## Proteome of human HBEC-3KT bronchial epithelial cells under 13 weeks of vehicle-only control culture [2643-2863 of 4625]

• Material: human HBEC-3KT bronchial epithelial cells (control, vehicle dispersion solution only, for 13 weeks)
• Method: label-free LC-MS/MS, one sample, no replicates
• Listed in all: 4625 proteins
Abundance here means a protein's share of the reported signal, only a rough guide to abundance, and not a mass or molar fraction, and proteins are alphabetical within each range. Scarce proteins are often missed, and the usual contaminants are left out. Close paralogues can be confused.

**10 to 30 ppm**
• AASS – Alpha-aminoadipic semialdehyde synthase, mitochondrial
• ACOX1 – Peroxisomal acyl-coenzyme A oxidase 1
• AKAP12 – A-kinase anchor protein 12
• AKAP8L – A-kinase anchor protein 8-like
• ANAPC7 – Anaphase-promoting complex subunit 7
• ANKRD17 – Ankyrin repeat domain-containing protein 17
• ANKZF1 – tRNA endonuclease ANKZF1
• AP1G2 – AP-1 complex subunit gamma-like 2
• ARAF – Serine/threonine-protein kinase A-Raf
• ARFGAP3 – ADP-ribosylation factor GTPase-activating protein 3
• ASAH1 – Acid ceramidase
• ASNS – Asparagine synthetase [glutamine-hydrolyzing]
• ASS1 – Argininosuccinate synthase
• ATAD1 – Outer mitochondrial transmembrane helix translocase
• ATP5MJ – ATP synthase F(0) complex subunit j, mitochondrial
• BACC1 – BPTF-associated chromatin complex component 1
• BCL10 – B-cell lymphoma/leukemia 10
• BPNT2 – Golgi-resident adenosine 3',5'-bisphosphate 3'-phosphatase
• BPTF – Nucleosome-remodeling factor subunit BPTF
• BRCC3 – Lys-63-specific deubiquitinase BRCC36
• BRD4 – Bromodomain-containing protein 4
• BTAF1 – TATA-binding protein-associated factor 172
• C12orf57 – Protein C10
• CASK – Peripheral plasma membrane protein CASK
• CAV2 – Caveolin-2
• CCDC124 – Coiled-coil domain-containing protein 124
• CCDC18 – Coiled-coil domain-containing protein 18
• CCS – Copper chaperone for superoxide dismutase
• CDC27 – Cell division cycle protein 27 homolog
• CDC42BPB – Serine/threonine-protein kinase MRCK beta
• CDCP1 – CUB domain-containing protein 1
• CDK5RAP3 – CDK5 regulatory subunit-associated protein 3
• CDKN1A – Cyclin-dependent kinase inhibitor 1
• CEP295 – Centrosomal protein of 295 kDa
• CHMP5 – Charged multivesicular body protein 5
• CLTA – Clathrin light chain A
• CMC1 – COX assembly mitochondrial protein homolog
• CNOT9 – CCR4-NOT transcription complex subunit 9
• COASY – Bifunctional coenzyme A synthase
• COG1 – Conserved oligomeric Golgi complex subunit 1
• COG3 – Conserved oligomeric Golgi complex subunit 3
• COG4 – Conserved oligomeric Golgi complex subunit 4
• COMMD1 – COMM domain-containing protein 1
• COMMD3-BMI1 – Polycomb complex protein BMI-1
• CPSF7 – Cleavage and polyadenylation specificity factor subunit 7
• CPT1A – Carnitine O-palmitoyltransferase 1, liver isoform
• CRTAP – Cartilage-associated protein
• CRYL1 – Lambda-crystallin homolog
• CST3 – Cystatin-C
• CTR9 – RNA polymerase-associated protein CTR9 homolog
• CTTNBP2NL – CTTNBP2 N-terminal-like protein
• CUTA – Protein CutA
• DAG1 – Dystroglycan 1
• DCAF13 – DDB1- and CUL4-associated factor 13
• DDB2 – DNA damage-binding protein 2
• DDX49 – Probable ATP-dependent RNA helicase DDX49
• DDX52 – Probable ATP-dependent RNA helicase DDX52
• DHPS – Deoxyhypusine synthase
• DHRS7B – Dehydrogenase/reductase SDR family member 7B
• DHX16 – Pre-mRNA-splicing factor ATP-dependent RNA helicase DHX16
• DHX37 – Probable ATP-dependent RNA helicase DHX37
• DIS3L2 – DIS3-like exonuclease 2
• DPH5 – Diphthine methyl ester synthase
• DR1 – Protein Dr1
• EDC3 – Enhancer of mRNA-decapping protein 3
• EIF2D – Eukaryotic translation initiation factor 2D
• EIF4G3 – Eukaryotic translation initiation factor 4 gamma 3
• ELOVL1 – Very long chain fatty acid elongase 1
• ELP2 – Elongator complex protein 2
• ELP3 – Elongator complex protein 3
• EP400 – E1A-binding protein p400
• ERBIN – Erbin
• ERGIC2 – Endoplasmic reticulum-Golgi intermediate compartment protein 2
• EXOC1 – Exocyst complex component 1
• EXOSC8 – Exosome complex component RRP43
• EXOSC9 – Exosome complex component RRP45
• FAHD1 – Oxaloacetate tautomerase FAHD1, mitochondrial
• FAM91A1 – Protein FAM91A1
• FBXL18 – F-box/LRR-repeat protein 18
• FNDC3A – Fibronectin type-III domain-containing protein 3A
• FTO – Alpha-ketoglutarate-dependent dioxygenase FTO
• FYCO1 – FYVE and coiled-coil domain-containing protein 1
• GGA1 – ADP-ribosylation factor-binding protein GGA1
• GIT1 – ARF GTPase-activating protein GIT1
• GLTP – Glycolipid transfer protein
• GNAI1 – Guanine nucleotide-binding protein G(i) subunit alpha-1
• GNL3L – Guanine nucleotide-binding protein-like 3-like protein
• GPRC5A – Retinoic acid-induced protein 3
• H2AC6/H2AC25/H2AC4 – Histone H2A type 1-C
• HARS2 – Histidine--tRNA ligase, mitochondrial
• HDHD5 – Haloacid dehalogenase-like hydrolase domain-containing 5
• HERC1 – Probable E3 ubiquitin-protein ligase HERC1
• HMCES – Abasic site processing protein HMCES
• HMGCR – 3-hydroxy-3-methylglutaryl-coenzyme A reductase
• HSBP1 – Heat shock factor-binding protein 1
• HYPK – Huntingtin-interacting protein K
• ITPRID2 – Protein ITPRID2
• KDM1A – Lysine-specific histone demethylase 1A
• KIF2C – Kinesin-like protein KIF2C
• LACTB2 – Endoribonuclease LACTB2
• LPCAT2 – Lysophosphatidylcholine acyltransferase 2
• LSG1 – Large subunit GTPase 1 homolog
• LSM14A – Protein LSM14 homolog A
• LSM8 – U6 snRNA-associated Sm-like protein LSm8
• LTN1 – E3 ubiquitin-protein ligase listerin
• MAGED2 – Melanoma-associated antigen D2
• MANBA – Beta-mannosidase
• MAP2K3 – Dual specificity mitogen-activated protein kinase kinase 3
• MAP3K20 – Mitogen-activated protein kinase kinase kinase 20
• MAPKAPK5 – MAP kinase-activated protein kinase 5
• MCU – Calcium uniporter protein, mitochondrial
• ME1 – NADP-dependent malic enzyme
• MFF – Mitochondrial fission factor
• MGME1 – Mitochondrial genome maintenance exonuclease 1
• MMUT – Methylmalonyl-CoA mutase, mitochondrial
• MON2 – Protein MON2 homolog
• MPZL1 – Myelin protein zero-like protein 1
• MRPL11 – Large ribosomal subunit protein uL11m
• MRPL14 – Large ribosomal subunit protein uL14m
• MRPL50 – Large ribosomal subunit protein mL50
• MRPS16 – Small ribosomal subunit protein bS16m
• MRPS2 – Small ribosomal subunit protein uS2m
• MRPS6 – Small ribosomal subunit protein bS6m
• MTX1 – Metaxin-1
• NDUFA11 – NADH dehydrogenase [ubiquinone] 1 alpha subcomplex subunit 11
• NEB – Nebulin
• NEK7 – Serine/threonine-protein kinase Nek7
• NELFE – Negative elongation factor E
• NEMF – Ribosome quality control complex subunit NEMF
• NGDN – Neuroguidin
• NIPSNAP3A – Protein NipSnap homolog 3A
• NOL10 – Nucleolar protein 10
• NR3C1 – Glucocorticoid receptor
• NT5C3A – Cytosolic 5'-nucleotidase 3A
• NUBP1 – Cytosolic Fe-S cluster assembly factor NUBP1
• NUDT9 – ADP-ribose pyrophosphatase, mitochondrial
• OGFOD1 – Prolyl 3-hydroxylase OGFOD1
• OSTF1 – Osteoclast-stimulating factor 1
• OXA1L – Mitochondrial inner membrane protein OXA1L
• PAF1 – RNA polymerase II-associated factor 1 homolog
• PARD3 – Partitioning defective 3 homolog
• PATL1 – Protein PAT1 homolog 1
• PDHX – Pyruvate dehydrogenase protein X component, mitochondrial
• PGP – Glycerol-3-phosphate phosphatase
• PHLDB2 – Pleckstrin homology-like domain family B member 2
• PI3 – Elafin
• PITPNA – Phosphatidylinositol transfer protein alpha isoform
• POLD3 – DNA polymerase delta subunit 3
• POLR1E – DNA-directed RNA polymerase I subunit RPA49
• POLR2I – DNA-directed RNA polymerase II subunit RPB9
• PPM1F – Protein phosphatase 1F
• PRKAG1 – 5'-AMP-activated protein kinase subunit gamma-1
• PRKCD – Protein kinase C delta type
• PRPF38A – Pre-mRNA-splicing factor 38A
• PSMG2 – Proteasome assembly chaperone 2
• PTGES2 – Prostaglandin E synthase 2
• PUS1 – Pseudouridylate synthase 1 homolog
• PUS7 – Pseudouridylate synthase 7 homolog
• QKI – KH domain-containing RNA-binding protein QKI
• QTRT1 – Queuine tRNA-ribosyltransferase catalytic subunit 1
• RAB13 – Ras-related protein Rab-13
• RAB31 – Ras-related protein Rab-31
• RAB5B – Ras-related protein Rab-5B
• RBMS2 – RNA-binding motif, single-stranded-interacting protein 2
• RFTN1 – Raftlin
• RHEB – GTP-binding protein Rheb
• RIOK1 – Serine/threonine-protein kinase RIO1
• RNF126 – E3 ubiquitin-protein ligase RNF126
• RNF2 – E3 ubiquitin-protein ligase RING2
• ROCK1 – Rho-associated protein kinase 1
• RRP7A – Ribosomal RNA-processing protein 7 homolog A
• SCAF4 – SR-related and CTD-associated factor 4
• SCAF8 – SR-related and CTD-associated factor 8
• SDF2 – Stromal cell-derived factor 2
• SELENOH – Selenoprotein H
• SELENOO – Protein adenylyltransferase SelO, mitochondrial
• SETD7 – Histone-lysine N-methyltransferase SETD7
• SLC12A4 – Solute carrier family 12 member 4
• SLC30A7 – Zinc transporter 7
• SMARCD2 – SWI/SNF-related matrix-associated actin-dependent regulator of chromatin subfamily D member 2
• SMPD4 – Sphingomyelin phosphodiesterase 4
• SNX27 – Sorting nexin-27
• SORBS3 – Vinexin
• SPAG7 – Sperm-associated antigen 7
• SPINT2 – Kunitz-type protease inhibitor 2
• SREK1 – Splicing regulatory glutamine/lysine-rich protein 1
• SRFBP1 – Serum response factor-binding protein 1
• STK26 – Serine/threonine-protein kinase 26
• STON2 – Stonin-2
• STX4 – Syntaxin-4
• STX5 – Syntaxin-5
• STX6 – Syntaxin-6
• STXBP1 – Syntaxin-binding protein 1
• SUPT4H1 – Transcription elongation factor SPT4
• SYNJ2BP – Synaptojanin-2-binding protein
• TAB1 – TGF-beta-activated kinase 1 and MAP3K7-binding protein 1
• TACC3 – Transforming acidic coiled-coil-containing protein 3
• TAOK3 – Serine/threonine-protein kinase TAO3
• TAP1 – Antigen peptide transporter 1
• TEX10 – Testis-expressed protein 10
• TFCP2 – Alpha-globin transcription factor CP2
• TIMM10 – Mitochondrial import inner membrane translocase subunit Tim10
• TIMP1 – Metalloproteinase inhibitor 1
• TMA16 – Translation machinery-associated protein 16
• TMBIM1 – Protein lifeguard 3
• TMEM167A – Protein kish-A
• TMTC3 – Protein O-mannosyl-transferase TMTC3
• TNFRSF10B – Tumor necrosis factor receptor superfamily member 10B
• TNRC6B – Trinucleotide repeat-containing gene 6B protein
• TRA2A – Transformer-2 protein homolog alpha
• TRMT1 – tRNA (guanine(26)-N(2))-dimethyltransferase
• TUBGCP2 – Gamma-tubulin complex component 2
• UBE2H – Ubiquitin-conjugating enzyme E2 H
• UQCC2 – Ubiquinol-cytochrome c reductase complex assembly factor 2
• UQCRH – Cytochrome b-c1 complex subunit 6, mitochondrial
• UTRN – Utrophin
• WASHC4 – WASH complex subunit 4
• WDR6 – tRNA (34-2'-O)-methyltransferase regulator WDR6
• WNK1 – Serine/threonine-protein kinase WNK1
• YTHDF1 – YTH domain-containing family protein 1
• ZC3H7A – Zinc finger CCCH domain-containing protein 7A